## C17B7.12 (DUF19 domain-containing protein), Caenorhabditis elegans [Q9GYU3]

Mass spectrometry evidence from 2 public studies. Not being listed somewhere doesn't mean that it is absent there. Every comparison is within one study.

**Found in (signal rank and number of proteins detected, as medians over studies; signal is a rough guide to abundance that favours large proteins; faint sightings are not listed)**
- young adult [rank 3300 of 5400 (1 study)]

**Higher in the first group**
- whole L1 larvae of Caenorhabditis elegans (wild type N2) | UV-B (60 mJ/cm2, 6 h) vs mock treatment | 5.9× (n=5)
- whole L1 larvae of Caenorhabditis elegans lin-52(n771) mutants | UV-B (60 mJ/cm2, 6 h) vs mock treatment | 3.5× (n=5)